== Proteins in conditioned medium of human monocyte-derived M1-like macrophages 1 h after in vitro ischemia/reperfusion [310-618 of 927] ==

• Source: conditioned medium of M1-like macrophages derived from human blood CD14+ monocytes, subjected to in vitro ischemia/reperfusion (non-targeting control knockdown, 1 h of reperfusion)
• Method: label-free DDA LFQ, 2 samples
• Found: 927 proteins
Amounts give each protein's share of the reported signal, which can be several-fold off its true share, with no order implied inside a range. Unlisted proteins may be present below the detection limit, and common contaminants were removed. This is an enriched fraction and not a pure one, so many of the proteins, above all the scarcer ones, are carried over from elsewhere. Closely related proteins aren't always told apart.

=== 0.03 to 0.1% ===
{"Gene name": "ACLY", "Name": "ATP-citrate synthase"}
{"Gene name": "ACO1", "Name": "Cytoplasmic aconitate hydratase"}
{"Gene name": "ACTR1A", "Name": "Alpha-centractin"}
{"Gene name": "ADH5", "Name": "Alcohol dehydrogenase class-3"}
{"Gene name": "ADK", "Name": "Adenosine kinase"}
{"Gene name": "AKR1C1/AKR1C2/AKR1C3", "Name": "Aldo-keto reductase family 1 member C1"}
{"Gene name": "ALCAM", "Name": "CD166 antigen"}
{"Gene name": "ALDH2", "Name": "Aldehyde dehydrogenase, mitochondrial"}
{"Gene name": "ALDH9A1", "Name": "4-trimethylaminobutyraldehyde dehydrogenase"}
{"Gene name": "ANP32A", "Name": "Acidic leucine-rich nuclear phosphoprotein 32 family member A"}
{"Gene name": "APOE", "Name": "Apolipoprotein E"}
{"Gene name": "ATP6V1F", "Name": "V-type proton ATPase subunit F"}
{"Gene name": "ATP6V1H", "Name": "V-type proton ATPase subunit H"}
{"Gene name": "ATRN", "Name": "Attractin"}
{"Gene name": "BLVRA", "Name": "Biliverdin reductase A"}
{"Gene name": "CAT", "Name": "Catalase"}
{"Gene name": "CCT2", "Name": "T-complex protein 1 subunit beta"}
{"Gene name": "CCT8", "Name": "T-complex protein 1 subunit theta"}
{"Gene name": "CD276", "Name": "CD276 antigen"}
{"Gene name": "CD59", "Name": "CD59 glycoprotein"}
{"Gene name": "CHIT1", "Name": "Chitotriosidase-1"}
{"Gene name": "CMPK1", "Name": "UMP-CMP kinase"}
{"Gene name": "COL6A1", "Name": "Collagen alpha-1(VI) chain"}
{"Gene name": "CPM", "Name": "Carboxypeptidase M"}
{"Gene name": "CTSH", "Name": "Pro-cathepsin H"}
{"Gene name": "DDX39B", "Name": "Spliceosome RNA helicase DDX39B"}
{"Gene name": "DPP3", "Name": "Dipeptidyl peptidase 3"}
{"Gene name": "DSP", "Name": "Desmoplakin"}
{"Gene name": "EFHD2", "Name": "EF-hand domain-containing protein D2"}
{"Gene name": "ELOB", "Name": "Elongin-B"}
{"Gene name": "ENO2", "Name": "Gamma-enolase"}
{"Gene name": "FDPS", "Name": "Farnesyl pyrophosphate synthase"}
{"Gene name": "GALM", "Name": "Galactose mutarotase"}
{"Gene name": "GARS1", "Name": "Glycine--tRNA ligase"}
{"Gene name": "GCLC", "Name": "Glutamate--cysteine ligase catalytic subunit"}
{"Gene name": "GDI1", "Name": "Rab GDP dissociation inhibitor alpha"}
{"Gene name": "GGCT", "Name": "Gamma-glutamylcyclotransferase"}
{"Gene name": "GLUL", "Name": "Glutamine synthetase"}
{"Gene name": "GNS", "Name": "N-acetylglucosamine-6-sulfatase"}
{"Gene name": "GOT1", "Name": "Aspartate aminotransferase, cytoplasmic"}
{"Gene name": "GSS", "Name": "Glutathione synthetase"}
{"Gene name": "HEXA", "Name": "Beta-hexosaminidase subunit alpha"}
{"Gene name": "HMGA1", "Name": "High mobility group protein HMG-I/HMG-Y"}
{"Gene name": "HMGB1/HMGB1P1", "Name": "High mobility group protein B1"}
{"Gene name": "HNRNPA3", "Name": "Heterogeneous nuclear ribonucleoprotein A3"}
{"Gene name": "HNRNPD", "Name": "Heterogeneous nuclear ribonucleoprotein D0"}
{"Gene name": "HSPA9", "Name": "Stress-70 protein, mitochondrial"}
{"Gene name": "HSPH1", "Name": "Heat shock protein 105 kDa"}
{"Gene name": "IDH2", "Name": "Isocitrate dehydrogenase [NADP], mitochondrial"}
{"Gene name": "IL18", "Name": "Interleukin-18"}
{"Gene name": "LAMP1", "Name": "Lysosome-associated membrane glycoprotein 1"}
{"Gene name": "LGALS9", "Name": "Galectin-9"}
{"Gene name": "MAN2B1", "Name": "Lysosomal alpha-mannosidase"}
{"Gene name": "MAT2A", "Name": "S-adenosylmethionine synthase isoform type-2"}
{"Gene name": "ME1", "Name": "NADP-dependent malic enzyme"}
{"Gene name": "MRC1", "Name": "Macrophage mannose receptor 1"}
{"Gene name": "MX1", "Name": "Interferon-induced GTP-binding protein Mx1"}
{"Gene name": "MYO1F", "Name": "Unconventional myosin-If"}
{"Gene name": "NAMPT", "Name": "Nicotinamide phosphoribosyltransferase"}
{"Gene name": "NANS", "Name": "N-acetylneuraminate-9-phosphate synthase"}
{"Gene name": "NAP1L1", "Name": "Nucleosome assembly protein 1-like 1"}
{"Gene name": "NCF1/NCF1B/NCF1C", "Name": "Neutrophil cytosol factor 1"}
{"Gene name": "NCF2", "Name": "Neutrophil cytosol factor 2"}
{"Gene name": "NPC2", "Name": "NPC intracellular cholesterol transporter 2"}
{"Gene name": "NPEPPS", "Name": "Puromycin-sensitive aminopeptidase"}
{"Gene name": "NPM1", "Name": "Nucleophosmin"}
{"Gene name": "NUTF2", "Name": "Nuclear transport factor 2"}
{"Gene name": "OGFR", "Name": "Opioid growth factor receptor"}
{"Gene name": "PABPC1/PABPC3", "Name": "Polyadenylate-binding protein 1"}
{"Gene name": "PACSIN2", "Name": "Protein kinase C and casein kinase substrate in neurons protein 2"}
{"Gene name": "PCBD1", "Name": "Pterin-4-alpha-carbinolamine dehydratase"}
{"Gene name": "PDIA4", "Name": "Protein disulfide-isomerase A4"}
{"Gene name": "PEA15", "Name": "Astrocytic phosphoprotein PEA-15"}
{"Gene name": "PGLS", "Name": "6-phosphogluconolactonase"}
{"Gene name": "PHPT1", "Name": "14 kDa phosphohistidine phosphatase"}
{"Gene name": "PLAUR", "Name": "Urokinase plasminogen activator surface receptor"}
{"Gene name": "PLD3", "Name": "5'-3' exonuclease PLD3"}
{"Gene name": "PSMB10", "Name": "Proteasome subunit beta type-10"}
{"Gene name": "PSMB6", "Name": "Proteasome subunit beta type-6"}
{"Gene name": "PSMD1", "Name": "26S proteasome non-ATPase regulatory subunit 1"}
{"Gene name": "RAB10", "Name": "Ras-related protein Rab-10"}
{"Gene name": "RAB11B/RAB11A", "Name": "Ras-related protein Rab-11B"}
{"Gene name": "RAB7A", "Name": "Ras-related protein Rab-7a"}
{"Gene name": "RAD23B", "Name": "UV excision repair protein RAD23 homolog B"}
{"Gene name": "RALB", "Name": "Ras-related protein Ral-B"}
{"Gene name": "RDX", "Name": "Radixin"}
{"Gene name": "RHOA", "Name": "Transforming protein RhoA"}
{"Gene name": "RPL10", "Name": "Large ribosomal subunit protein uL16"}
{"Gene name": "RPL12", "Name": "Large ribosomal subunit protein uL11"}
{"Gene name": "RPL13A", "Name": "Large ribosomal subunit protein uL13"}
{"Gene name": "RPL18", "Name": "Large ribosomal subunit protein eL18"}
{"Gene name": "RPL27", "Name": "Large ribosomal subunit protein eL27"}
{"Gene name": "RPL28", "Name": "Large ribosomal subunit protein eL28"}
{"Gene name": "RPL32", "Name": "Large ribosomal subunit protein eL32"}
{"Gene name": "RPL8", "Name": "Large ribosomal subunit protein uL2"}
{"Gene name": "RPLP0/RPLP0P6", "Name": "Large ribosomal subunit protein uL10"}
{"Gene name": "RPS11", "Name": "Small ribosomal subunit protein uS17"}
{"Gene name": "RPS16", "Name": "Small ribosomal subunit protein uS9"}
{"Gene name": "RPS20", "Name": "Small ribosomal subunit protein uS10"}
{"Gene name": "RPS24", "Name": "Small ribosomal subunit protein eS24"}
{"Gene name": "RPS25", "Name": "Small ribosomal subunit protein eS25"}
{"Gene name": "RPS3", "Name": "Small ribosomal subunit protein uS3"}
{"Gene name": "RPS6", "Name": "Small ribosomal subunit protein eS6"}
{"Gene name": "RPS9", "Name": "Small ribosomal subunit protein uS4"}
{"Gene name": "RTN4", "Name": "Reticulon-4"}
{"Gene name": "SERPINB6", "Name": "Serpin B6"}
{"Gene name": "SLC1A5", "Name": "Neutral amino acid transporter B(0)"}
{"Gene name": "SLC3A2", "Name": "Amino acid transporter heavy chain SLC3A2"}
{"Gene name": "SND1", "Name": "Staphylococcal nuclease domain-containing protein 1"}
{"Gene name": "STAT1", "Name": "Signal transducer and activator of transcription 1-alpha/beta"}
{"Gene name": "STOM", "Name": "Stomatin"}
{"Gene name": "TUBA1A/TUBA3D/TUBA3C", "Name": "Tubulin alpha-1A chain"}
{"Gene name": "TXNDC17", "Name": "Thioredoxin domain-containing protein 17"}
{"Gene name": "UBE2V1", "Name": "Ubiquitin-conjugating enzyme E2 variant 1"}
{"Gene name": "UGP2", "Name": "UTP--glucose-1-phosphate uridylyltransferase"}
{"Gene name": "UPP1", "Name": "Uridine phosphorylase 1"}
{"Gene name": "VASP", "Name": "Vasodilator-stimulated phosphoprotein"}
{"Gene name": "VAT1", "Name": "Synaptic vesicle membrane protein VAT-1 homolog"}
{"Gene name": "VCL", "Name": "Vinculin"}
{"Gene name": "XRCC5", "Name": "X-ray repair cross-complementing protein 5"}
{"Gene name": "YBX1", "Name": "Y-box-binding protein 1"}
{"Gene name": "ZYX", "Name": "Zyxin"}

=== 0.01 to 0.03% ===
{"Symbol": "ABI1", "Name": "Abl interactor 1"}
{"Symbol": "ABRACL", "Name": "Costars family protein ABRACL"}
{"Symbol": "ACAA2", "Name": "3-ketoacyl-CoA thiolase, mitochondrial"}
{"Symbol": "ACO2", "Name": "Aconitate hydratase, mitochondrial"}
{"Symbol": "ACP5", "Name": "Tartrate-resistant acid phosphatase type 5"}
{"Symbol": "AGT", "Name": "Angiotensinogen"}
{"Symbol": "AIF1", "Name": "Allograft inflammatory factor 1"}
{"Symbol": "AKR7A2", "Name": "Aflatoxin B1 aldehyde reductase member 2"}
{"Symbol": "ALDH16A1", "Name": "Aldehyde dehydrogenase family 16 member A1"}
{"Symbol": "ALDH1A1", "Name": "Aldehyde dehydrogenase 1A1"}
{"Symbol": "ALDH1A2", "Name": "Retinal dehydrogenase 2"}
{"Symbol": "ANXA6", "Name": "Annexin A6"}
{"Symbol": "AP1B1", "Name": "AP-1 complex subunit beta-1"}
{"Symbol": "APEH", "Name": "Acylamino-acid-releasing enzyme"}
{"Symbol": "APEX1", "Name": "DNA repair nuclease/redox regulator APEX1"}
{"Symbol": "APRT", "Name": "Adenine phosphoribosyltransferase"}
{"Symbol": "ATIC", "Name": "Bifunctional purine biosynthesis protein ATIC"}
{"Symbol": "ATP1B1", "Name": "Sodium/potassium-transporting ATPase subunit beta-1"}
{"Symbol": "ATP1B3", "Name": "Sodium/potassium-transporting ATPase subunit beta-3"}
{"Symbol": "ATP5F1A", "Name": "ATP synthase F(1) complex subunit alpha, mitochondrial"}
{"Symbol": "BANF1", "Name": "Barrier-to-autointegration factor"}
{"Symbol": "BCAP31", "Name": "B-cell receptor-associated protein 31"}
{"Symbol": "BCAT1", "Name": "Branched-chain-amino-acid aminotransferase, cytosolic"}
{"Symbol": "BLVRB", "Name": "Flavin reductase (NADPH)"}
{"Symbol": "CAND1", "Name": "Cullin-associated NEDD8-dissociated protein 1"}
{"Symbol": "CAPNS1", "Name": "Calpain small subunit 1"}
{"Symbol": "CAPZA2", "Name": "F-actin-capping protein subunit alpha-2"}
{"Symbol": "CCT4", "Name": "T-complex protein 1 subunit delta"}
{"Symbol": "CCT5", "Name": "T-complex protein 1 subunit epsilon"}
{"Symbol": "CCT6A", "Name": "T-complex protein 1 subunit zeta"}
{"Symbol": "CCT7", "Name": "T-complex protein 1 subunit eta"}
{"Symbol": "CD82", "Name": "CD82 antigen"}
{"Symbol": "CDC42", "Name": "Cell division control protein 42 homolog"}
{"Symbol": "CNBP", "Name": "CCHC-type zinc finger nucleic acid binding protein"}
{"Symbol": "CPN2", "Name": "Carboxypeptidase N subunit 2"}
{"Symbol": "CSRP1", "Name": "Cysteine and glycine-rich protein 1"}
{"Symbol": "CTSC", "Name": "Dipeptidyl peptidase 1"}
{"Symbol": "CTSL", "Name": "Procathepsin L"}
{"Symbol": "CYBA", "Name": "Cytochrome b-245 light chain"}
{"Symbol": "CYFIP1", "Name": "Cytoplasmic FMR1-interacting protein 1"}
{"Symbol": "DDB1", "Name": "DNA damage-binding protein 1"}
{"Symbol": "DDT/DDTL", "Name": "D-dopachrome decarboxylase"}
{"Symbol": "DLD", "Name": "Dihydrolipoyl dehydrogenase, mitochondrial"}
{"Symbol": "DSTN", "Name": "Destrin"}
{"Symbol": "DYNC1H1", "Name": "Cytoplasmic dynein 1 heavy chain 1"}
{"Symbol": "EIF2S1", "Name": "Eukaryotic translation initiation factor 2 subunit 1"}
{"Symbol": "EIF2S3/EIF2S3B", "Name": "Eukaryotic translation initiation factor 2 subunit 3"}
{"Symbol": "EIF3B", "Name": "Eukaryotic translation initiation factor 3 subunit B"}
{"Symbol": "EIF3F", "Name": "Eukaryotic translation initiation factor 3 subunit F"}
{"Symbol": "EML4", "Name": "Echinoderm microtubule-associated protein-like 4"}
{"Symbol": "ENOPH1", "Name": "Enolase-phosphatase E1"}
{"Symbol": "EPRS1", "Name": "Bifunctional glutamate/proline--tRNA ligase"}
{"Symbol": "ERH", "Name": "Enhancer of rudimentary homolog"}
{"Symbol": "ERP44", "Name": "Endoplasmic reticulum resident protein 44"}
{"Symbol": "EVI2B", "Name": "Protein EVI2B"}
{"Symbol": "EVL", "Name": "Ena/VASP-like protein"}
{"Symbol": "FDX1", "Name": "Adrenodoxin, mitochondrial"}
{"Symbol": "FGR", "Name": "Tyrosine-protein kinase Fgr"}
{"Symbol": "FH", "Name": "Fumarate hydratase, mitochondrial"}
{"Symbol": "FN1", "Name": "Fibronectin"}
{"Symbol": "FTH1", "Name": "Ferritin heavy chain"}
{"Symbol": "FTL", "Name": "Ferritin light chain"}
{"Symbol": "GAA", "Name": "Lysosomal alpha-glucosidase"}
{"Symbol": "GBE1", "Name": "1,4-alpha-glucan-branching enzyme"}
{"Symbol": "GLO1", "Name": "Lactoylglutathione lyase"}
{"Symbol": "GLOD4", "Name": "Glyoxalase domain-containing protein 4"}
{"Symbol": "GLRX3", "Name": "Glutaredoxin-3"}
{"Symbol": "GNA13", "Name": "Guanine nucleotide-binding protein subunit alpha-13"}
{"Symbol": "GNG5", "Name": "Guanine nucleotide-binding protein G(I)/G(S)/G(O) subunit gamma-5"}
{"Symbol": "GOT2", "Name": "Aspartate aminotransferase, mitochondrial"}
{"Symbol": "GRN", "Name": "Progranulin"}
{"Symbol": "H3-3A/H3C15/H3-4/…", "Name": "Histone H3.3"}
{"Symbol": "HAGH", "Name": "Hydroxyacylglutathione hydrolase, mitochondrial"}
{"Symbol": "HCLS1", "Name": "Hematopoietic lineage cell-specific protein"}
{"Symbol": "HDGF", "Name": "Hepatoma-derived growth factor"}
{"Symbol": "HINT1", "Name": "Adenosine 5'-monophosphoramidase HINT1"}
{"Symbol": "HLA-DPA1", "Name": "HLA class II histocompatibility antigen, DP alpha 1 chain"}
{"Symbol": "HLA-DPB1", "Name": "HLA class II histocompatibility antigen, DP beta 1 chain"}
{"Symbol": "HNRNPC", "Name": "Heterogeneous nuclear ribonucleoproteins C1/C2"}
{"Symbol": "HNRNPH1", "Name": "Heterogeneous nuclear ribonucleoprotein H"}
{"Symbol": "HNRNPL", "Name": "Heterogeneous nuclear ribonucleoprotein L"}
{"Symbol": "HSD17B4", "Name": "Peroxisomal multifunctional enzyme type 2"}
{"Symbol": "HSPD1", "Name": "60 kDa heat shock protein, mitochondrial"}
{"Symbol": "IARS1", "Name": "Isoleucine--tRNA ligase, cytoplasmic"}
{"Symbol": "ICAM1", "Name": "Intercellular adhesion molecule 1"}
{"Symbol": "ISG15", "Name": "Ubiquitin-like protein ISG15"}
{"Symbol": "ITGA5", "Name": "Integrin alpha-5"}
{"Symbol": "JUP", "Name": "Junction plakoglobin"}
{"Symbol": "KARS1", "Name": "Lysine--tRNA ligase"}
{"Symbol": "KCTD12", "Name": "BTB/POZ domain-containing protein KCTD12"}
{"Symbol": "KTN1", "Name": "Kinectin"}
{"Symbol": "LCAT", "Name": "Phosphatidylcholine-sterol acyltransferase"}
{"Symbol": "LMNA", "Name": "Prelamin-A/C"}
{"Symbol": "LRRFIP1", "Name": "Leucine-rich repeat flightless-interacting protein 1"}
{"Symbol": "LUM", "Name": "Lumican"}
{"Symbol": "LYN", "Name": "Tyrosine-protein kinase Lyn"}
{"Symbol": "MAP4", "Name": "Microtubule-associated protein 4"}
{"Symbol": "MAPK1", "Name": "Mitogen-activated protein kinase 1"}
{"Symbol": "MAPRE1", "Name": "Microtubule-associated protein RP/EB family member 1"}
{"Symbol": "MAT2B", "Name": "Methionine adenosyltransferase 2 subunit beta"}
{"Symbol": "MNDA", "Name": "Myeloid cell nuclear differentiation antigen"}
{"Symbol": "MTHFD1", "Name": "C-1-tetrahydrofolate synthase, cytoplasmic"}
{"Symbol": "MYDGF", "Name": "Myeloid-derived growth factor"}
{"Symbol": "MYOF", "Name": "Myoferlin"}
{"Symbol": "NAPA", "Name": "Alpha-soluble NSF attachment protein"}
{"Symbol": "NARS1", "Name": "Asparagine--tRNA ligase, cytoplasmic"}
{"Symbol": "NCKAP1L", "Name": "Nck-associated protein 1-like"}
{"Symbol": "NDRG2", "Name": "Protein NDRG2"}
{"Symbol": "NIBAN1", "Name": "Protein Niban 1"}
{"Symbol": "OTUB1", "Name": "Ubiquitin thioesterase OTUB1"}
{"Symbol": "PA2G4", "Name": "Proliferation-associated protein 2G4"}
{"Symbol": "PAFAH1B1", "Name": "Platelet-activating factor acetylhydrolase IB subunit beta"}
{"Symbol": "PBDC1", "Name": "Protein PBDC1"}
{"Symbol": "PCBP1", "Name": "Poly(rC)-binding protein 1"}
{"Symbol": "PDCD6IP", "Name": "Programmed cell death 6-interacting protein"}
{"Symbol": "PDIA6", "Name": "Protein disulfide-isomerase A6"}
{"Symbol": "PFKL", "Name": "ATP-dependent 6-phosphofructokinase, liver type"}
{"Symbol": "PLBD1", "Name": "Phospholipase B-like 1"}
{"Symbol": "PLIN3", "Name": "Perilipin-3"}
{"Symbol": "PPP1R18", "Name": "Phostensin"}
{"Symbol": "PPP2CA/PPP2CB", "Name": "Serine/threonine-protein phosphatase 2A catalytic subunit alpha isoform"}
{"Symbol": "PPT1", "Name": "Palmitoyl-protein thioesterase 1"}
{"Symbol": "PRDX2", "Name": "Peroxiredoxin-2"}
{"Symbol": "PRDX3", "Name": "Thioredoxin-dependent peroxide reductase, mitochondrial"}
{"Symbol": "PRKACB/PRKACA", "Name": "cAMP-dependent protein kinase catalytic subunit beta"}
{"Symbol": "PRKAR1A", "Name": "cAMP-dependent protein kinase type I-alpha regulatory subunit"}
{"Symbol": "PSMB3", "Name": "Proteasome subunit beta type-3"}
{"Symbol": "PSMB7", "Name": "Proteasome subunit beta type-7"}
{"Symbol": "PSMC1", "Name": "26S proteasome regulatory subunit 4"}
{"Symbol": "PSMC3", "Name": "26S proteasome regulatory subunit 6A"}
{"Symbol": "PSMC4", "Name": "26S proteasome regulatory subunit 6B"}
{"Symbol": "PSMD13", "Name": "26S proteasome non-ATPase regulatory subunit 13"}
{"Symbol": "PSMD2", "Name": "26S proteasome non-ATPase regulatory subunit 2"}
{"Symbol": "PSMD3", "Name": "26S proteasome non-ATPase regulatory subunit 3"}
{"Symbol": "PTGDS", "Name": "Prostaglandin-H2 D-isomerase"}
{"Symbol": "RAB35", "Name": "Ras-related protein Rab-35"}
{"Symbol": "RAB8B", "Name": "Ras-related protein Rab-8B"}
{"Symbol": "RAP2B", "Name": "Ras-related protein Rap-2b"}
{"Symbol": "RARS1", "Name": "Arginine--tRNA ligase, cytoplasmic"}
{"Symbol": "RHOG", "Name": "Rho-related GTP-binding protein RhoG"}
{"Symbol": "RPL11", "Name": "Large ribosomal subunit protein uL5"}
{"Symbol": "RPL18A", "Name": "Large ribosomal subunit protein eL20"}
{"Symbol": "RPL22", "Name": "Large ribosomal subunit protein eL22"}
{"Symbol": "RPL26/RPL26L1", "Name": "Large ribosomal subunit protein uL24"}
{"Symbol": "RPL30", "Name": "Large ribosomal subunit protein eL30"}
{"Symbol": "RPL35A", "Name": "Large ribosomal subunit protein eL33"}
{"Symbol": "RPL9", "Name": "Large ribosomal subunit protein uL6"}
{"Symbol": "RPS13", "Name": "Small ribosomal subunit protein uS15"}
{"Symbol": "RPS19", "Name": "Small ribosomal subunit protein eS19"}
{"Symbol": "RPS21", "Name": "Small ribosomal subunit protein eS21"}
{"Symbol": "RRAS", "Name": "Ras-related protein R-Ras"}
{"Symbol": "SAMHD1", "Name": "Deoxynucleoside triphosphate triphosphohydrolase SAMHD1"}
{"Symbol": "SCFD1", "Name": "Sec1 family domain-containing protein 1"}
{"Symbol": "SEPTIN2", "Name": "Septin-2"}
{"Symbol": "SEPTIN7", "Name": "Septin-7"}
{"Symbol": "SEPTIN9", "Name": "Septin-9"}
{"Symbol": "SERBP1", "Name": "SERPINE1 mRNA-binding protein 1"}
{"Symbol": "SERPINA3", "Name": "Alpha-1-antichymotrypsin"}
{"Symbol": "SERPINB2", "Name": "Plasminogen activator inhibitor 2"}
{"Symbol": "SHPK", "Name": "Sedoheptulokinase"}
{"Symbol": "SLC1A4", "Name": "Neutral amino acid transporter A"}
{"Symbol": "SNX2", "Name": "Sorting nexin-2"}
{"Symbol": "SRC", "Name": "Proto-oncogene tyrosine-protein kinase Src"}
{"Symbol": "SRSF1", "Name": "Serine/arginine-rich splicing factor 1"}
{"Symbol": "SRSF3", "Name": "Serine/arginine-rich splicing factor 3"}
{"Symbol": "SSB", "Name": "Lupus La protein"}
{"Symbol": "STRAP", "Name": "Serine-threonine kinase receptor-associated protein"}
{"Symbol": "STX11", "Name": "Syntaxin-11"}
{"Symbol": "SYNCRIP", "Name": "Heterogeneous nuclear ribonucleoprotein Q"}
{"Symbol": "TBCA", "Name": "Tubulin-specific chaperone A"}
{"Symbol": "TCP1", "Name": "T-complex protein 1 subunit alpha"}
{"Symbol": "TIMP1", "Name": "Metalloproteinase inhibitor 1"}
{"Symbol": "TPP1", "Name": "Tripeptidyl-peptidase 1"}
{"Symbol": "TRPV2", "Name": "Transient receptor potential cation channel subfamily V member 2"}
{"Symbol": "TUBA4A", "Name": "Tubulin alpha-4A chain"}
{"Symbol": "TUBB6", "Name": "Tubulin beta-6 chain"}
{"Symbol": "TWF2", "Name": "Twinfilin-2"}
{"Symbol": "UBE2L3", "Name": "Ubiquitin-conjugating enzyme E2 L3"}
{"Symbol": "UBE2N/UBE2NL", "Name": "Ubiquitin-conjugating enzyme E2 N"}
{"Symbol": "UCHL1", "Name": "Ubiquitin carboxyl-terminal hydrolase isozyme L1"}
{"Symbol": "UCHL3", "Name": "Ubiquitin carboxyl-terminal hydrolase isozyme L3"}
{"Symbol": "USP5", "Name": "Ubiquitin carboxyl-terminal hydrolase 5"}
{"Symbol": "VAPA", "Name": "Vesicle-associated membrane protein-associated protein A"}
{"Symbol": "VASN", "Name": "Vasorin"}
{"Symbol": "VPS35", "Name": "Vacuolar protein sorting-associated protein 35"}
{"Symbol": "XPNPEP1", "Name": "Xaa-Pro aminopeptidase 1"}
{"Symbol": "XRCC6", "Name": "X-ray repair cross-complementing protein 6"}